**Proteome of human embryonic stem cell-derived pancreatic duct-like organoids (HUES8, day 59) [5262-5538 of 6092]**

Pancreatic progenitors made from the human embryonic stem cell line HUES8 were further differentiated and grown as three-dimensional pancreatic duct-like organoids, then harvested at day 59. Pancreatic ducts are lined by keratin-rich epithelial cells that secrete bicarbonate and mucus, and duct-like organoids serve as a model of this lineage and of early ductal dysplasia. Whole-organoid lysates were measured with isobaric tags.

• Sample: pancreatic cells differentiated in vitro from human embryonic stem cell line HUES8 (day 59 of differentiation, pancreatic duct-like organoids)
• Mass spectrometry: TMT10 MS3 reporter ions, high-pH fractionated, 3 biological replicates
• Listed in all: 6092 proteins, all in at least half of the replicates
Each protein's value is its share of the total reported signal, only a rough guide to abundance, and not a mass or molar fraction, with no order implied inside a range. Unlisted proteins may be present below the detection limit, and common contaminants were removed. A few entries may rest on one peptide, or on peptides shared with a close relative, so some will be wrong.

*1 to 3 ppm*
• ADA, Adenosine deaminase [P00813]
• ADGRL2, Adhesion G protein-coupled receptor L2 [O95490]
• AFF4, AF4/FMR2 family member 4 [Q9UHB7]
• AGA, N(4)-(beta-N-acetylglucosaminyl)-L-asparaginase [P20933]
• ALS2, Alsin [Q96Q42]
• ANXA9, Annexin A9 [O76027]
• AP5B1, AP-5 complex subunit beta-1 [Q2VPB7]
• APBB2, Amyloid beta precursor protein binding family B member 2 [Q92870]
• ARHGDIB, Rho GDP-dissociation inhibitor 2 [P52566]
• ARRB2, Beta-arrestin-2 [P32121]
• ATAT1, Alpha-tubulin N-acetyltransferase 1 [Q5SQI0]
• ATG101, Autophagy-related protein 101 [Q9BSB4]
• BRMS1, Breast cancer metastasis-suppressor 1 [Q9HCU9]
• BRPF3, Bromodomain and PHD finger-containing protein 3 [Q9ULD4]
• BTBD2, BTB/POZ domain-containing protein 2 [Q9BX70]
• C12orf43
• C15orf40, UPF0235 protein C15orf40 [Q8WUR7]
• C19orf52
• C19orf66
• CABIN1, Calcineurin-binding protein cabin-1 [Q9Y6J0]
• CAMSAP2, Calmodulin-regulated spectrin-associated protein 2 [Q08AD1]
• CAPN5, Calpain-5 [O15484]
• CAPN6, Calpain-6 [Q9Y6Q1]
• CASP9, Caspase-9 [P55211]
• CBLL1, E3 ubiquitin-protein ligase Hakai [Q75N03]
• CCDC8, Coiled-coil domain-containing protein 8 [Q9H0W5]
• CCDC97, Coiled-coil domain-containing protein 97 [Q96F63]
• CCNA2, Cyclin-A2 [P20248]
• CCNH, Cyclin-H [P51946]
• CD55, Complement decay-accelerating factor [P08174]
• CDK19, Cyclin-dependent kinase 19 [Q9BWU1]
• CDK5RAP2, CDK5 regulatory subunit-associated protein 2 [Q96SN8]
• CDS2, Phosphatidate cytidylyltransferase 2 [O95674]
• CHURC1, Protein Churchill [Q8WUH1]
• CLASRP, CLK4-associating serine/arginine rich protein [Q8N2M8]
• CLCN7, H(+)/Cl(-) exchange transporter 7 [P51798]
• CLDN3, Claudin-3 [O15551]
• CLPTM1, Putative lipid scramblase CLPTM1 [O96005]
• CNNM3, Metal transporter CNNM3 [Q8NE01]
• CNNM4, Metal transporter CNNM4 [Q6P4Q7]
• COL12A1, Collagen alpha-1(XII) chain [Q99715]
• COL3A1, Collagen alpha-1(III) chain [P02461]
• COL6A3, Collagen alpha-3(VI) chain [P12111]
• COQ3, Ubiquinone biosynthesis O-methyltransferase, mitochondrial [Q9NZJ6]
• COQ6, Ubiquinone biosynthesis monooxygenase COQ6, mitochondrial [Q9Y2Z9]
• CORO2A, Coronin-2A [Q92828]
• CPS1, Carbamoyl-phosphate synthase [ammonia], mitochondrial [P31327]
• CRADD, Death domain-containing protein CRADD [P78560]
• CRTC3, CREB-regulated transcription coactivator 3 [Q6UUV7]
• CSNK1G3, Casein kinase I isoform gamma-3 [Q9Y6M4]
• CTU2, Cytoplasmic tRNA 2-thiolation protein 2 [Q2VPK5]
• CXXC5, CXXC-type zinc finger protein 5 [Q7LFL8]
• CYB5R2, NADH-cytochrome b5 reductase 2 [Q6BCY4]
• DAGLB, Diacylglycerol lipase-beta [Q8NCG7]
• DBNDD1, Dysbindin domain-containing protein 1 [Q9H9R9]
• DCAF11, DDB1- and CUL4-associated factor 11 [Q8TEB1]
• DCP1B, mRNA-decapping enzyme 1B [Q8IZD4]
• DDX55, ATP-dependent RNA helicase DDX55 [Q8NHQ9]
• DDX58
• DENND6A, Protein DENND6A [Q8IWF6]
• DHODH, Dihydroorotate dehydrogenase (quinone), mitochondrial [Q02127]
• DIS3L, DIS3-like exonuclease 1 [Q8TF46]
• DNAJB14, DnaJ homolog subfamily B member 14 [Q8TBM8]
• DTNA, Dystrobrevin alpha [Q9Y4J8]
• ECSIT, Evolutionarily conserved signaling intermediate in Toll pathway, mitochondrial [Q9BQ95]
• EDRF1, Erythroid differentiation-related factor 1 [Q3B7T1]
• EFNB2, Ephrin-B2 [P52799]
• Em:AP000351.3
• EPHB4, Ephrin type-B receptor 4 [P54760]
• ERCC6L, DNA excision repair protein ERCC-6-like [Q2NKX8]
• FAIM, Fas apoptotic inhibitory molecule 1 [Q9NVQ4]
• FAM21C
• FAM8A1, Protein FAM8A1 [Q9UBU6]
• FASTKD2, FAST kinase domain-containing protein 2, mitochondrial [Q9NYY8]
• FBXL15, F-box/LRR-repeat protein 15 [Q9H469]
• FGF2, Fibroblast growth factor 2 [P09038]
• FLVCR1, Choline/ethanolamine transporter FLVCR1 [Q9Y5Y0]
• FOXP1, Forkhead box protein P1 [Q9H334]
• FPGS, Folylpolyglutamate synthase, mitochondrial [Q05932]
• FUNDC2, FUN14 domain-containing protein 2 [Q9BWH2]
• GATA4, Transcription factor GATA-4 [P43694]
• GATAD1, GATA zinc finger domain-containing protein 1 [Q8WUU5]
• GMNN, Geminin [O75496]
• GNB4, Guanine nucleotide-binding protein subunit beta-4 [Q9HAV0]
• GOLT1B, Vesicle transport protein GOT1B [Q9Y3E0]
• GORASP1, Golgi reassembly-stacking protein 1 [Q9BQQ3]
• GPC4, Glypican-4 [O75487]
• GSE1, Genetic suppressor element 1 [Q14687]
• GTF2H1, General transcription factor IIH subunit 1 [P32780]
• GTF2H3, General transcription factor IIH subunit 3 [Q13889]
• HEATR6, HEAT repeat-containing protein 6 [Q6AI08]
• HECTD4, Probable E3 ubiquitin-protein ligase HECTD4 [Q9Y4D8]
• HIC2, Hypermethylated in cancer 2 protein [Q96JB3]
• HMMR, Hyaluronan mediated motility receptor [O75330]
• HSCB, Iron-sulfur cluster co-chaperone protein HscB [Q8IWL3]
• IFRD1, Interferon-related developmental regulator 1 [O00458]
• IFT122, Intraflagellar transport protein 122 homolog [Q9HBG6]
• INPP5B, Type II inositol 1,4,5-trisphosphate 5-phosphatase [P32019]
• INPP5F, Phosphatidylinositide phosphatase SAC2 [Q9Y2H2]
• IPO13, Importin-13 [O94829]
• ISG20L2, Interferon-stimulated 20 kDa exonuclease-like 2 [Q9H9L3]
• JMJD7, Bifunctional peptidase and (3S)-lysyl hydroxylase JMJD7 [P0C870]
• JUNB, Transcription factor JunB [P17275]
• KANK1, KN motif and ankyrin repeat domain-containing protein 1 [Q14678]
• KAT5, Histone acetyltransferase KAT5 [Q92993]
• KBTBD11, Kelch repeat and BTB domain-containing protein 11 [O94819]
• KCTD10, BTB/POZ domain-containing adapter for CUL3-mediated RhoA degradation protein 3 [Q9H3F6]
• KIF20A, Kinesin-like protein KIF20A [O95235]
• KLHL7, Kelch-like protein 7 [Q8IXQ5]
• LACE1
• LMAN2L, VIP36-like protein [Q9H0V9]
• LMF2, Lipase maturation factor 2 [Q9BU23]
• LONP2, Lon protease homolog 2, peroxisomal [Q86WA8]
• LPGAT1, Acyl-CoA:lysophosphatidylglycerol acyltransferase 1 [Q92604]
• LPIN1, Phosphatidate phosphatase LPIN1 [Q14693]
• LRRC14, Leucine-rich repeat-containing protein 14 [Q15048]
• MAL2, Protein MAL2 [Q969L2]
• MAP3K4, Mitogen-activated protein kinase kinase kinase 4 [Q9Y6R4]
• MARCH5
• MARS2, Methionine--tRNA ligase, mitochondrial [Q96GW9]
• MCC, Colorectal mutant cancer protein [P23508]
• MED30, Mediator of RNA polymerase II transcription subunit 30 [Q96HR3]
• MEP1A, Meprin A subunit alpha [Q16819]
• METTL7B
• MEX3D, RNA-binding protein MEX3D [Q86XN8]
• MGA, MAX gene-associated protein [Q8IWI9]
• MGAT2, Alpha-1,6-mannosyl-glycoprotein 2-beta-N-acetylglucosaminyltransferase [Q10469]
• MICAL2, [F-actin]-monooxygenase MICAL2 [O94851]
• MIER1, Mesoderm induction early response protein 1 [Q8N108]
• MIS12, Protein MIS12 homolog [Q9H081]
• MKLN1, Muskelin [Q9UL63]
• MLLT1, Protein ENL [Q03111]
• MOCS2
• MOXD1, DBH-like monooxygenase protein 1 [Q6UVY6]
• MTFMT, Methionyl-tRNA formyltransferase, mitochondrial [Q96DP5]
• MTHFR, Methylenetetrahydrofolate reductase (NADPH) [P42898]
• MTHFSD, Methenyltetrahydrofolate synthase domain-containing protein [Q2M296]
• MTMR2, Phosphatidylinositol-3,5-bisphosphate 3-phosphatase MTMR2 [Q13614]
• N6AMT1
• NAB1, NGFI-A-binding protein 1 [Q13506]
• NCOA2, Nuclear receptor coactivator 2 [Q15596]
• NDOR1, NADPH-dependent diflavin oxidoreductase 1 [Q9UHB4]
• NFRKB, Nuclear factor related to kappa-B-binding protein [Q6P4R8]
• NGLY1, Peptide-N(4)-(N-acetyl-beta-glucosaminyl)asparagine amidase [Q96IV0]
• NISCH, Nischarin [Q9Y2I1]
• NKAP, NF-kappa-B-activating protein [Q8N5F7]
• NOM1, Nucleolar MIF4G domain-containing protein 1 [Q5C9Z4]
• NSL1, Kinetochore-associated protein NSL1 homolog [Q96IY1]
• NSMCE4A, Non-structural maintenance of chromosomes element 4 homolog A [Q9NXX6]
• NT5DC3, 5'-nucleotidase domain-containing protein 3 [Q86UY8]
• NUBPL, Iron-sulfur cluster transfer protein NUBPL [Q8TB37]
• NUSAP1, Nucleolar and spindle-associated protein 1 [Q9BXS6]
• ORC5, Origin recognition complex subunit 5 [O43913]
• OSCP1, Protein OSCP1 [Q8WVF1]
• OSGEPL1, tRNA N6-adenosine threonylcarbamoyltransferase, mitochondrial [Q9H4B0]
• OSTC, Oligosaccharyltransferase complex subunit OSTC [Q9NRP0]
• P4HTM, Transmembrane prolyl 4-hydroxylase [Q9NXG6]
• PAFAH2, Platelet-activating factor acetylhydrolase 2, cytoplasmic [Q99487]
• PAPD5
• PARP4, Protein mono-ADP-ribosyltransferase PARP4 [Q9UKK3]
• PBK, Lymphokine-activated killer T-cell-originated protein kinase [Q96KB5]
• PCYOX1L, Prenylcysteine oxidase 1-like [Q8NBM8]
• PDCD2L, Programmed cell death protein 2-like [Q9BRP1]
• PDE1C, Dual specificity calcium/calmodulin-dependent 3',5'-cyclic nucleotide phosphodiesterase 1C [Q14123]
• PDK1, [Pyruvate dehydrogenase (acetyl-transferring)] kinase isozyme 1, mitochondrial [Q15118]
• PEX1, Peroxisomal ATPase PEX1 [O43933]
• PEX5, Peroxisomal targeting signal 1 receptor [P50542]
• PHKG2, Phosphorylase b kinase gamma catalytic chain, liver/testis isoform [P15735]
• PI4K2B, Phosphatidylinositol 4-kinase type 2-beta [Q8TCG2]
• PI4KB, Phosphatidylinositol 4-kinase beta [Q9UBF8]
• PIK3CA, Phosphatidylinositol 4,5-bisphosphate 3-kinase catalytic subunit alpha isoform [P42336]
• PLEKHM2, Pleckstrin homology domain-containing family M member 2 [Q8IWE5]
• PLXNA1, Plexin-A1 [Q9UIW2]
• PMF1, Polyamine-modulated factor 1 [Q6P1K2]
• PNMA1, Paraneoplastic antigen Ma1 [Q8ND90]
• POLR2M
• POLR3F, DNA-directed RNA polymerase III subunit RPC6 [Q9H1D9]
• POP4, Ribonuclease P protein subunit p29 [O95707]
• PPM1H, Protein phosphatase 1H [Q9ULR3]
• PPP1R3D, Protein phosphatase 1 regulatory subunit 3D [O95685]
• PRKD1, Serine/threonine-protein kinase D1 [Q15139]
• PRPF40B, Pre-mRNA-processing factor 40 homolog B [Q6NWY9]
• PRSS23, Serine protease 23 [O95084]
• PTDSS1, Phosphatidylserine synthase 1 [P48651]
• PTK2B, Protein-tyrosine kinase 2-beta [Q14289]
• PTRF
• QSER1, Glutamine and serine-rich protein 1 [Q2KHR3]
• RAB11A, Ras-related protein Rab-11A [P62491]
• RAB11FIP5, Rab11 family-interacting protein 5 [Q9BXF6]
• RAB43, Ras-related protein Rab-43 [Q86YS6]
• RAD17, Cell cycle checkpoint protein RAD17 [O75943]
• RAP1GAP2, Rap1 GTPase-activating protein 2 [Q684P5]
• RAPGEF1, Rap guanine nucleotide exchange factor 1 [Q13905]
• RASAL2, Ras GTPase-activating protein nGAP [Q9UJF2]
• RAVER2, Ribonucleoprotein PTB-binding 2 [Q9HCJ3]
• RBM23, Probable RNA-binding protein 23 [Q86U06]
• RBPMS2, RNA-binding protein with multiple splicing 2 [Q6ZRY4]
• RCHY1, RING finger and CHY zinc finger domain-containing protein 1 [Q96PM5]
• RCN3, Reticulocalbin-3 [Q96D15]
• RFXANK, DNA-binding protein RFXANK [O14593]
• RGL3, Ral guanine nucleotide dissociation stimulator-like 3 [Q3MIN7]
• RIOK1, Serine/threonine-protein kinase RIO1 [Q9BRS2]
• RIOK2, Serine/threonine-protein kinase RIO2 [Q9BVS4]
• RIOK3, Serine/threonine-protein kinase RIO3 [O14730]
• RNF138, E3 ubiquitin-protein ligase RNF138 [Q8WVD3]
• RNF220, E3 ubiquitin-protein ligase RNF220 [Q5VTB9]
• RNPC3, RNA-binding region-containing protein 3 [Q96LT9]
• RPAP2, Putative RNA polymerase II subunit B1 CTD phosphatase RPAP2 [Q8IXW5]
• RPF1, Ribosome production factor 1 [Q9H9Y2]
• RPP38, Ribonuclease P protein subunit p38 [P78345]
• RUFY2, RUN and FYVE domain-containing protein 2 [Q8WXA3]
• SAT2, Thialysine N-epsilon-acetyltransferase [Q96F10]
• SEC61G, Protein transport protein Sec61 subunit gamma [P60059]
• SENP8, Sentrin-specific protease 8 [Q96LD8]
• SEPTIN3, Neuronal-specific septin-3 [Q9UH03]
• SESTD1, SEC14 domain and spectrin repeat-containing protein 1 [Q86VW0]
• SGTB, Small glutamine-rich tetratricopeptide repeat-containing protein beta [Q96EQ0]
• SH2B1, SH2B adapter protein 1 [Q9NRF2]
• SH2D4A, SH2 domain-containing protein 4A [Q9H788]
• SH3RF1, E3 ubiquitin-protein ligase SH3RF1 [Q7Z6J0]
• SLC26A6, Solute carrier family 26 member 6 [Q9BXS9]
• SLC39A10, Zinc transporter ZIP10 [Q9ULF5]
• SMG5, Nonsense-mediated mRNA decay factor SMG5 [Q9UPR3]
• SNX30, Sorting nexin-30 [Q5VWJ9]
• SPC25, Kinetochore protein Spc25 [Q9HBM1]
• SPHK2, Sphingosine kinase 2 [Q9NRA0]
• SPRY4, Protein sprouty homolog 4 [Q9C004]
• SS18L1, Calcium-responsive transactivator [O75177]
• STBD1, Starch-binding domain-containing protein 1 [O95210]
• TAB2, TGF-beta-activated kinase 1 and MAP3K7-binding protein 2 [Q9NYJ8]
• TADA3, Transcriptional adapter 3 [O75528]
• TAF6L, TAF6-like RNA polymerase II p300/CBP-associated factor-associated factor 65 kDa subunit 6L [Q9Y6J9]
• TBPL1, TATA box-binding protein-like 1 [P62380]
• TCF12, Transcription factor 12 [Q99081]
• TCF3, Transcription factor E2-alpha [P15923]
• TEX2, Testis-expressed protein 2 [Q8IWB9]
• TFB2M, Dimethyladenosine transferase 2, mitochondrial [Q9H5Q4]
• THY1, Thy-1 membrane glycoprotein [P04216]
• TINAGL1, Tubulointerstitial nephritis antigen-like [Q9GZM7]
• TMCC1, Transmembrane and coiled-coil domains protein 1 [O94876]
• TMEM128, Transmembrane protein 128 [Q5BJH2]
• TMEM9B, Transmembrane protein 9B [Q9NQ34]
• TNFAIP8, Tumor necrosis factor alpha-induced protein 8 [O95379]
• TRAPPC10, Trafficking protein particle complex subunit 10 [P48553]
• TRAPPC9, Trafficking protein particle complex subunit 9 [Q96Q05]
• TRIT1, tRNA dimethylallyltransferase [Q9H3H1]
• TSEN34, tRNA-splicing endonuclease subunit Sen34 [Q9BSV6]
• TSPYL5, Testis-specific Y-encoded-like protein 5 [Q86VY4]
• TTC12, Tetratricopeptide repeat protein 12 [Q9H892]
• TUSC2, Tumor suppressor candidate 2 [O75896]
• TUT1, Speckle targeted PIP5K1A-regulated poly(A) polymerase [Q9H6E5]
• TXNIP, Thioredoxin-interacting protein [Q9H3M7]
• TXNL4B, Thioredoxin-like protein 4B [Q9NX01]
• UAP1L1, UDP-N-acetylhexosamine pyrophosphorylase-like protein 1 [Q3KQV9]
• UBN2, Ubinuclein-2 [Q6ZU65]
• UBR3, E3 ubiquitin-protein ligase UBR3 [Q6ZT12]
• UHRF1BP1L
• ULK3, Serine/threonine-protein kinase ULK3 [Q6PHR2]
• URB2, Unhealthy ribosome biogenesis protein 2 homolog [Q14146]
• USP22, Ubiquitin carboxyl-terminal hydrolase 22 [Q9UPT9]
• USP3, Ubiquitin carboxyl-terminal hydrolase 3 [Q9Y6I4]
• VEZF1, Vascular endothelial zinc finger 1 [Q14119]
• VPS8, Vacuolar protein sorting-associated protein 8 homolog [Q8N3P4]
• VRK3, Serine/threonine-protein kinase VRK3 [Q8IV63]
• VRTN, Vertnin [Q9H8Y1]
• WASF1, Actin-binding protein WASF1 [Q92558]
• WDR47, WD repeat-containing protein 47 [O94967]
• WDR73, Integrator complex assembly factor WDR73 [Q6P4I2]
• WDR89, WD repeat-containing protein 89 [Q96FK6]
• YEATS2, YEATS domain-containing protein 2 [Q9ULM3]
• YOD1, Ubiquitin thioesterase OTU1 [Q5VVQ6]
• ZBTB33, Transcriptional regulator Kaiso [Q86T24]
• ZCRB1, Zinc finger CCHC-type and RNA-binding motif-containing protein 1 [Q8TBF4]
• ZKSCAN8, Zinc finger protein with KRAB and SCAN domains 8 [Q15776]
• ZNF512, Zinc finger protein 512 [Q96ME7]
• ZNF593, Zinc finger protein 593 [O00488]
• ZSWIM8, Zinc finger SWIM domain-containing protein 8 [A7E2V4]